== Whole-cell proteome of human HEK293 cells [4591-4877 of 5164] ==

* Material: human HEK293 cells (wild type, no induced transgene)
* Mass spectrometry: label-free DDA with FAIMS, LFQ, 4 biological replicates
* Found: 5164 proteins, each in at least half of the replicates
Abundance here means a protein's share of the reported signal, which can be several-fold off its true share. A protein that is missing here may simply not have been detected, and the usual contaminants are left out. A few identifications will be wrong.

* CCDC8 (Coiled-coil domain-containing protein 8) — 14 ppm
* CAMKK2 (Calcium/calmodulin-dependent protein kinase kinase 2) — 14 ppm
* CCNL1 (Cyclin-L1) — 14 ppm, seen in 3 of 4
* FUCA1 (Tissue alpha-L-fucosidase) — 14 ppm
* TRMU (Mitochondrial tRNA-specific 2-thiouridylase 1) — 14 ppm
* RTN4IP1 (NAD(P)H oxidoreductase RTN4IP1, mitochondrial) — 14 ppm, seen in 3 of 4
* TRIM32 (E3 ubiquitin-protein ligase TRIM32) — 14 ppm, seen in 2 of 4
* ELF2 (ETS-related transcription factor Elf-2) — 14 ppm
* C2orf49 (Ashwin) — 14 ppm
* MVK (Mevalonate kinase) — 14 ppm, seen in 3 of 4
* DENND4C (DENN domain-containing protein 4C) — 14 ppm
* KIF20B (Kinesin-like protein KIF20B) — 14 ppm
* IFT27 (Intraflagellar transport protein 27 homolog) — 14 ppm
* RELL1 (RELT-like protein 1) — 14 ppm
* GATD1 (Glutamine amidotransferase-like class 1 domain-containing protein 1) — 14 ppm, seen in 3 of 4
* SMG1 (Serine/threonine-protein kinase SMG1) — 14 ppm
* RAD51AP1 (RAD51-associated protein 1) — 14 ppm
* APPBP2 (Amyloid protein-binding protein 2) — 14 ppm
* ITPR2 (Inositol 1,4,5-trisphosphate-gated calcium channel ITPR2) — 14 ppm
* SIL1 (Nucleotide exchange factor SIL1) — 14 ppm
* AGPAT4 (1-acyl-sn-glycerol-3-phosphate acyltransferase delta) — 14 ppm, seen in 3 of 4
* DPY19L3 (Protein C-mannosyl-transferase DPY19L3) — 14 ppm
* GTF2H4 (General transcription factor IIH subunit 4) — 14 ppm, seen in 3 of 4
* URGCP (Up-regulator of cell proliferation) — 14 ppm
* ISOC2 (Isochorismatase domain-containing protein 2) — 14 ppm, seen in 3 of 4
* STK38 (Serine/threonine-protein kinase 38) — 14 ppm
* USP30 (Ubiquitin carboxyl-terminal hydrolase 30) — 14 ppm, seen in 3 of 4
* TTC39A (Tetratricopeptide repeat protein 39A) — 14 ppm
* MTFR1 (Mitochondrial fission regulator 1) — 14 ppm
* CHD7 (Chromodomain-helicase-DNA-binding protein 7) — 14 ppm
* NSMCE3 (Non-structural maintenance of chromosomes element 3 homolog) — 14 ppm
* MCUB (Calcium uniporter regulatory subunit MCUb, mitochondrial) — 14 ppm
* PRKCZ (Protein kinase C zeta type) — 14 ppm
* NKTR (NK-tumor recognition protein) — 14 ppm
* PDCL (Phosducin-like protein) — 14 ppm
* RETREG3 (Reticulophagy regulator 3) — 14 ppm
* DNMBP (Dynamin-binding protein) — 14 ppm
* LZTR1 (Leucine-zipper-like transcriptional regulator 1) — 14 ppm, seen in 3 of 4
* USP28 (Ubiquitin carboxyl-terminal hydrolase 28) — 14 ppm
* CTU2 (Cytoplasmic tRNA 2-thiolation protein 2) — 14 ppm
* PRPF18 (Pre-mRNA-splicing factor 18) — 14 ppm
* CD63 (CD63 antigen) — 14 ppm, seen in 2 of 4
* TFAP4 (Transcription factor AP-4) — 14 ppm
* TMEM106B (Transmembrane protein 106B) — 14 ppm
* LEPR (Leptin receptor) — 14 ppm, seen in 3 of 4
* RETSAT (All-trans-retinol 13,14-reductase) — 14 ppm
* HSDL1 (Inactive hydroxysteroid dehydrogenase-like protein 1) — 14 ppm
* GSTCD (Glutathione S-transferase C-terminal domain-containing protein) — 14 ppm
* PTPRG (Receptor-type tyrosine-protein phosphatase gamma) — 14 ppm
* FMNL2/FMNL3 (Formin-like protein 2) — 14 ppm
* GTPBP3 (5-taurinomethyluridine-[tRNA] synthase subunit GTPB3, mitochondrial) — 14 ppm
* LONP2 (Lon protease homolog 2, peroxisomal) — 14 ppm
* TSPYL2 (Testis-specific Y-encoded-like protein 2) — 14 ppm, seen in 3 of 4
* STON1 (Stonin-1) — 14 ppm
* CCDC138 (Coiled-coil domain-containing protein 138) — 14 ppm
* NCK2 (Cytoplasmic protein NCK2) — 13 ppm, seen in 3 of 4
* TCEAL3/TCEAL5 (Transcription elongation factor A protein-like 3) — 13 ppm
* DUSP11 (RNA/RNP complex-1-interacting phosphatase) — 13 ppm, seen in 2 of 4
* POFUT2 (GDP-fucose protein O-fucosyltransferase 2) — 13 ppm, seen in 3 of 4
* SQOR (Sulfide:quinone oxidoreductase, mitochondrial) — 13 ppm
* NCK1 (SH2/SH3 adapter protein NCK1) — 13 ppm
* CCDC93 (Coiled-coil domain-containing protein 93) — 13 ppm
* SORL1 (Sortilin-related receptor) — 13 ppm
* SASS6 (Spindle assembly abnormal protein 6 homolog) — 13 ppm
* ACADS (Short-chain specific acyl-CoA dehydrogenase, mitochondrial) — 13 ppm
* TANC1 (Protein TANC1) — 13 ppm
* NANP (N-acylneuraminate-9-phosphatase) — 13 ppm
* PHACTR2 (Phosphatase and actin regulator 2) — 13 ppm, seen in 3 of 4
* TAF1/TAF1L (Transcription initiation factor TFIID subunit 1) — 13 ppm
* KIF1B (Kinesin-like protein KIF1B) — 13 ppm
* STXBP4 (Syntaxin-binding protein 4) — 13 ppm
* ITGA4 (Integrin alpha-4) — 13 ppm
* FHIT (Bis(5'-adenosyl)-triphosphatase) — 13 ppm
* CEMIP2 (Cell surface hyaluronidase CEMIP2) — 13 ppm, seen in 3 of 4
* PGLS (6-phosphogluconolactonase) — 13 ppm
* ENDOD1 (Endonuclease domain-containing 1 protein) — 13 ppm
* SMYD2 (N-lysine methyltransferase SMYD2) — 13 ppm
* RXRB/RXRG (Retinoic acid receptor RXR-beta) — 13 ppm
* MGA (MAX gene-associated protein) — 13 ppm
* PNPLA2 (Patatin-like phospholipase domain-containing protein 2) — 13 ppm
* EPB41L5 (Band 4.1-like protein 5) — 13 ppm, seen in 3 of 4
* FGD4 (FYVE, RhoGEF and PH domain-containing protein 4) — 13 ppm, seen in 2 of 4
* ANXA3 (Annexin A3) — 13 ppm
* FRMPD3 (FERM and PDZ domain-containing protein 3) — 13 ppm, seen in 2 of 4
* ZNHIT2 (Zinc finger HIT domain-containing protein 2) — 13 ppm
* DDX28 (Probable ATP-dependent RNA helicase DDX28) — 13 ppm
* KNSTRN (Small kinetochore-associated protein) — 13 ppm
* RECQL4 (ATP-dependent DNA helicase Q4) — 13 ppm
* TAF4 (Transcription initiation factor TFIID subunit 4) — 13 ppm
* EIF2AK4 (eIF-2-alpha kinase GCN2) — 13 ppm
* MCAM (Cell surface glycoprotein MUC18) — 13 ppm
* WDR59 (GATOR2 complex protein WDR59) — 13 ppm
* WDSUB1 (WD repeat, SAM and U-box domain-containing protein 1) — 13 ppm, seen in 3 of 4
* NPAT (Protein NPAT) — 13 ppm, seen in 3 of 4
* SURF1 (Surfeit locus protein 1) — 13 ppm
* ALAS1 (5-aminolevulinate synthase, non-specific, mitochondrial) — 13 ppm
* FBXO38 (F-box only protein 38) — 13 ppm
* FLYWCH2/FLYWCH1 (FLYWCH family member 2) — 13 ppm
* SEC11C (Signal peptidase complex catalytic subunit SEC11C) — 13 ppm
* DGKH (Diacylglycerol kinase eta) — 13 ppm
* ARMC8 (Armadillo repeat-containing protein 8) — 13 ppm
* MPDZ (Multiple PDZ domain protein) — 13 ppm
* DNAJC12 (DnaJ homolog subfamily C member 12) — 13 ppm, seen in 3 of 4
* ALAD (Delta-aminolevulinic acid dehydratase) — 13 ppm
* EAF1 (ELL-associated factor 1) — 13 ppm
* GPATCH11 (G patch domain-containing protein 11) — 13 ppm
* HERC1 (Probable E3 ubiquitin-protein ligase HERC1) — 13 ppm
* ARNT (Aryl hydrocarbon receptor nuclear translocator) — 13 ppm
* USF2 (Upstream stimulatory factor 2) — 13 ppm
* KLHL9 (Kelch-like protein 9) — 13 ppm
* ZNF385A (Zinc finger protein 385A) — 13 ppm, seen in 3 of 4
* TMLHE (Trimethyllysine dioxygenase, mitochondrial) — 13 ppm, seen in 3 of 4
* MLX (Max-like protein X) — 13 ppm
* INPP5K (Inositol polyphosphate 5-phosphatase K) — 13 ppm, seen in 3 of 4
* CCDC85C (Coiled-coil domain-containing protein 85C) — 13 ppm
* NAV1 (Neuron navigator 1) — 13 ppm
* TPRG1L (Tumor protein p63-regulated gene 1-like protein) — 13 ppm
* OSBPL1A (Oxysterol-binding protein-related protein 1) — 13 ppm, seen in 3 of 4
* SLC25A20 (Mitochondrial carnitine/acylcarnitine carrier protein) — 13 ppm, seen in 3 of 4
* FBXO7 (F-box only protein 7) — 13 ppm
* CEP85 (Centrosomal protein of 85 kDa) — 13 ppm, seen in 3 of 4
* MED12 (Mediator of RNA polymerase II transcription subunit 12) — 13 ppm
* CGN (Cingulin) — 12 ppm
* NMT2 (Glycylpeptide N-tetradecanoyltransferase 2) — 12 ppm
* CHCHD4 (Mitochondrial intermembrane space import and assembly protein 40) — 12 ppm, seen in 2 of 4
* LLGL2 (LLGL scribble cell polarity complex component 2) — 12 ppm, seen in 3 of 4
* APPL2 (DCC-interacting protein 13-beta) — 12 ppm
* KDM4A (Lysine-specific demethylase 4A) — 12 ppm
* CRYBG3 (Very large A-kinase anchor protein) — 12 ppm
* FBRS (Probable fibrosin-1) — 12 ppm
* SMG7 (Nonsense-mediated mRNA decay factor SMG7) — 12 ppm
* VEZF1 (Vascular endothelial zinc finger 1) — 12 ppm
* TOMM22 (Mitochondrial import receptor subunit TOM22 homolog) — 12 ppm, seen in 3 of 4
* TMOD2 (Tropomodulin-2) — 12 ppm
* PMS1 (PMS1 protein homolog 1) — 12 ppm, seen in 3 of 4
* AVEN (Cell death regulator Aven) — 12 ppm
* ERAP1 (Endoplasmic reticulum aminopeptidase 1) — 12 ppm
* FANCA (Fanconi anemia group A protein) — 12 ppm, seen in 3 of 4
* RNPC3 (RNA-binding region-containing protein 3) — 12 ppm
* KIFAP3 (Kinesin-associated protein 3) — 12 ppm
* MALT1 (Mucosa-associated lymphoid tissue lymphoma translocation protein 1) — 12 ppm, seen in 3 of 4
* NOL8 (Nucleolar protein 8) — 12 ppm
* DNAJC6 (Auxilin) — 12 ppm
* C11orf68 (UPF0696 protein C11orf68) — 12 ppm
* SYNJ2BP (Synaptojanin-2-binding protein) — 12 ppm, seen in 3 of 4
* VPS18 (Vacuolar protein sorting-associated protein 18 homolog) — 12 ppm
* TNRC6A (Trinucleotide repeat-containing gene 6A protein) — 12 ppm, seen in 3 of 4
* MAP1A (Microtubule-associated protein 1A) — 12 ppm
* GPS2 (G protein pathway suppressor 2) — 12 ppm, seen in 3 of 4
* CAMK1D (Calcium/calmodulin-dependent protein kinase type 1D) — 12 ppm
* CNOT8 (CCR4-NOT transcription complex subunit 8) — 12 ppm, seen in 3 of 4
* CAMSAP1 (Calmodulin-regulated spectrin-associated protein 1) — 12 ppm
* ZFP64 (Zinc finger protein 64) — 12 ppm, seen in 3 of 4
* NFAT5 (Nuclear factor of activated T-cells 5) — 12 ppm
* SNX30 (Sorting nexin-30) — 12 ppm
* PIK3R2 (Phosphatidylinositol 3-kinase regulatory subunit beta) — 12 ppm, seen in 3 of 4
* MIX23 (Protein MIX23) — 12 ppm, seen in 2 of 4
* PFDN5 (Prefoldin subunit 5) — 12 ppm
* SPG7 (Mitochondrial inner membrane m-AAA protease component paraplegin) — 12 ppm, seen in 3 of 4
* DENND11 (DENN domain-containing protein 11) — 12 ppm
* NRDE2 (Nuclear exosome regulator NRDE2) — 12 ppm
* SESN1 (Sestrin-1) — 12 ppm
* OMA1 (Metalloendopeptidase OMA1, mitochondrial) — 12 ppm, seen in 2 of 4
* PANK3 (Pantothenate kinase 3) — 12 ppm
* ST7 (Suppressor of tumorigenicity 7 protein) — 12 ppm, seen in 2 of 4
* WDR7 (WD repeat-containing protein 7) — 12 ppm
* COL18A1 (Collagen alpha-1(XVIII) chain) — 12 ppm
* PRKG1 (cGMP-dependent protein kinase 1) — 12 ppm
* MYCBP2 (E3 ubiquitin-protein ligase MYCBP2) — 12 ppm
* ECT2 (Protein ECT2) — 12 ppm
* RDH10 (Retinol dehydrogenase 10) — 12 ppm
* ALG11 (GDP-Man:Man(3)GlcNAc(2)-PP-Dol alpha-1,2-mannosyltransferase) — 12 ppm
* PTAR1 (Protein prenyltransferase alpha subunit repeat-containing protein 1) — 12 ppm, seen in 2 of 4
* LYPLA1 (Acyl-protein thioesterase 1) — 12 ppm
* MTHFR (Methylenetetrahydrofolate reductase (NADPH)) — 12 ppm, seen in 3 of 4
* FBXL18 (F-box/LRR-repeat protein 18) — 12 ppm
* NR2C1 (Nuclear receptor subfamily 2 group C member 1) — 12 ppm
* GPAT3 (Glycerol-3-phosphate acyltransferase 3) — 12 ppm
* PEX6 (Peroxisomal ATPase PEX6) — 12 ppm, seen in 3 of 4
* MTMR12 (Myotubularin-related protein 12) — 12 ppm
* MEGF8 (Multiple epidermal growth factor-like domains protein 8) — 12 ppm
* NOS1AP (Carboxyl-terminal PDZ ligand of neuronal nitric oxide synthase protein) — 12 ppm
* EFNB1 (Ephrin-B1) — 12 ppm
* AURKA (Aurora kinase A) — 12 ppm
* MTCL1 (Microtubule cross-linking factor 1) — 12 ppm
* DNASE2 (Deoxyribonuclease-2-alpha) — 12 ppm
* LRFN1 (Leucine-rich repeat and fibronectin type III domain-containing protein 1) — 12 ppm, seen in 3 of 4
* EP400 (E1A-binding protein p400) — 12 ppm
* DUS2 (tRNA-dihydrouridine(20) synthase [NAD(P)+]-like) — 12 ppm
* CEP78 (Centrosomal protein of 78 kDa) — 12 ppm, seen in 2 of 4
* PHAF1 (Phagosome assembly factor 1) — 12 ppm, seen in 3 of 4
* RAB33B (Ras-related protein Rab-33B) — 12 ppm
* NAA30 (N-alpha-acetyltransferase 30) — 11 ppm, seen in 3 of 4
* SLIT2 (Slit homolog 2 protein) — 11 ppm
* GATAD1 (GATA zinc finger domain-containing protein 1) — 11 ppm
* TGS1 (Trimethylguanosine synthase) — 11 ppm
* PUS7L (Pseudouridylate synthase PUS7L) — 11 ppm
* TRMT10A (tRNA methyltransferase 10 homolog A) — 11 ppm
* BAP1 (Ubiquitin carboxyl-terminal hydrolase BAP1) — 11 ppm
* DR1 (Protein Dr1) — 11 ppm, seen in 3 of 4
* ANKMY2 (Ankyrin repeat and MYND domain-containing protein 2) — 11 ppm
* KDM3A (Lysine-specific demethylase 3A) — 11 ppm
* KDM1B (Lysine-specific histone demethylase 2) — 11 ppm, seen in 2 of 4
* RB1CC1 (RB1-inducible coiled-coil protein 1) — 11 ppm
* PTS (6-pyruvoyl tetrahydrobiopterin synthase) — 11 ppm, seen in 3 of 4
* ELP6 (Elongator complex protein 6) — 11 ppm, seen in 3 of 4
* AGPAT2 (1-acyl-sn-glycerol-3-phosphate acyltransferase beta) — 11 ppm, seen in 3 of 4
* LIN54 (Protein lin-54 homolog) — 11 ppm
* GLCE (D-glucuronyl C5-epimerase) — 11 ppm
* UGGT2 (UDP-glucose:glycoprotein glucosyltransferase 2) — 11 ppm
* SELENOF (Selenoprotein F) — 11 ppm, seen in 3 of 4
* EXOC6B (Exocyst complex component 6B) — 11 ppm
* SRA1 (Steroid receptor RNA activator 1) — 11 ppm, seen in 3 of 4
* KIRREL3 (Kin of IRRE-like protein 3) — 11 ppm, seen in 2 of 4
* NCOA6 (Nuclear receptor coactivator 6) — 11 ppm
* DEPDC1/DEPDC1B (DEP domain-containing protein 1A) — 11 ppm, seen in 3 of 4
* HPS6 (BLOC-2 complex member HPS6) — 11 ppm
* TMEM209 (Transmembrane protein 209) — 11 ppm, seen in 3 of 4
* TNRC6B (Trinucleotide repeat-containing gene 6B protein) — 11 ppm
* PHC1 (Polyhomeotic-like protein 1) — 11 ppm, seen in 2 of 4
* ARHGEF12 (Rho guanine nucleotide exchange factor 12) — 11 ppm
* B4GALT1 (Beta-1,4-galactosyltransferase 1) — 11 ppm, seen in 2 of 4
* WDR76 (WD repeat-containing protein 76) — 11 ppm, seen in 3 of 4
* FAM234A (Protein FAM234A) — 11 ppm
* PGS1 (CDP-diacylglycerol--glycerol-3-phosphate 3-phosphatidyltransferase, mitochondrial) — 11 ppm, seen in 3 of 4
* RMND1 (Required for meiotic nuclear division protein 1 homolog) — 11 ppm
* FBXO17 (F-box only protein 17) — 11 ppm
* INPP1 (Inositol polyphosphate 1-phosphatase) — 11 ppm, seen in 3 of 4
* PODXL2 (Podocalyxin-like protein 2) — 11 ppm
* COMMD3 (COMM domain-containing protein 3) — 11 ppm
* VRK2 (Serine/threonine-protein kinase VRK2) — 11 ppm
* WDR81 (WD repeat-containing protein 81) — 11 ppm, seen in 3 of 4
* COBLL1 (Cordon-bleu protein-like 1) — 11 ppm
* NUDT18 (8-oxo-dGDP phosphatase NUDT18) — 11 ppm, seen in 3 of 4
* PLEKHA7 (Pleckstrin homology domain-containing family A member 7) — 11 ppm
* KDM2B (Lysine-specific demethylase 2B) — 11 ppm
* ATP2C1 (Calcium-transporting ATPase type 2C member 1) — 11 ppm, seen in 3 of 4
* ARMC9 (LisH domain-containing protein ARMC9) — 11 ppm, seen in 3 of 4
* RREB1 (Ras-responsive element-binding protein 1) — 11 ppm
* RAPGEF6 (Rap guanine nucleotide exchange factor 6) — 11 ppm
* ZNF507 (Zinc finger protein 507) — 11 ppm
* DAPK3 (Death-associated protein kinase 3) — 11 ppm
* ZNF24 (Zinc finger protein 24) — 11 ppm, seen in 3 of 4
* PHRF1 (PHD and RING finger domain-containing protein 1) — 11 ppm, seen in 3 of 4
* PPP1R11 (E3 ubiquitin-protein ligase PPP1R11) — 11 ppm, seen in 2 of 4
* SNTB1 (Beta-1-syntrophin) — 11 ppm
* GRAMD4 (GRAM domain-containing protein 4) — 11 ppm
* UAP1L1 (UDP-N-acetylhexosamine pyrophosphorylase-like protein 1) — 11 ppm
* ZBTB7A (Zinc finger and BTB domain-containing protein 7A) — 11 ppm
* SKA1 (SKA complex subunit 1) — 11 ppm
* HPS3 (BLOC-2 complex member HPS3) — 11 ppm
* PEX1 (Peroxisomal ATPase PEX1) — 11 ppm
* DNA2 (DNA replication ATP-dependent helicase/nuclease DNA2) — 11 ppm, seen in 3 of 4
* TM9SF1 (Transmembrane 9 superfamily member 1) — 11 ppm, seen in 2 of 4
* ZNF592 (Zinc finger protein 592) — 11 ppm
* MT-ND1 (NADH-ubiquinone oxidoreductase chain 1) — 11 ppm
* KIDINS220 (Kinase D-interacting substrate of 220 kDa) — 11 ppm
* KCMF1 (E3 ubiquitin-protein ligase KCMF1) — 11 ppm
* FKBP7 (Peptidyl-prolyl cis-trans isomerase FKBP7) — 11 ppm
* MT-CO1 (Cytochrome c oxidase subunit 1) — 11 ppm, seen in 2 of 4
* VPS39 (Vam6/Vps39-like protein) — 11 ppm
* CIT (Citron Rho-interacting kinase) — 11 ppm
* PTPRK (Receptor-type tyrosine-protein phosphatase kappa) — 11 ppm
* SYNJ1 (Synaptojanin-1) — 11 ppm
* USP1 (Ubiquitin carboxyl-terminal hydrolase 1) — 10 ppm
* ARL14EP (ARL14 effector protein) — 10 ppm, seen in 3 of 4
* SLC12A6/SLC12A4 (Solute carrier family 12 member 6) — 10 ppm
* KIF3B (Kinesin-like protein KIF3B) — 10 ppm
* MELTF (Melanotransferrin) — 10 ppm, seen in 3 of 4
* LAMA5 (Laminin subunit alpha-5) — 10 ppm
* EPHA7 (Ephrin type-A receptor 7) — 10 ppm
* RAB38 (Ras-related protein Rab-38) — 10 ppm
* EXOG (Nuclease EXOG, mitochondrial) — 10 ppm, seen in 3 of 4
* PIGA (Phosphatidylinositol N-acetylglucosaminyltransferase subunit A) — 10 ppm, seen in 3 of 4
* MOCS3 (Adenylyltransferase and sulfurtransferase MOCS3) — 10 ppm
* KDM2A (Lysine-specific demethylase 2A) — 10 ppm
* ATAT1 (Alpha-tubulin N-acetyltransferase 1) — 10 ppm
* CABIN1 (Calcineurin-binding protein cabin-1) — 10 ppm
* NAPRT (Nicotinate phosphoribosyltransferase) — 10 ppm, seen in 3 of 4
* SESN2 (Sestrin-2) — 10 ppm, seen in 3 of 4
* BCAR1 (Breast cancer anti-estrogen resistance protein 1) — 10 ppm, seen in 3 of 4
* LIN9 (Protein lin-9 homolog) — 10 ppm, seen in 2 of 4
* DPP8 (Dipeptidyl peptidase 8) — 10 ppm
* ESRRA (Steroid hormone receptor ERR1) — 10 ppm, seen in 3 of 4
* HDAC3 (Histone deacetylase 3) — 10 ppm
* ASPM (Abnormal spindle-like microcephaly-associated protein) — 10 ppm
* UVRAG (UV radiation resistance-associated gene protein) — 10 ppm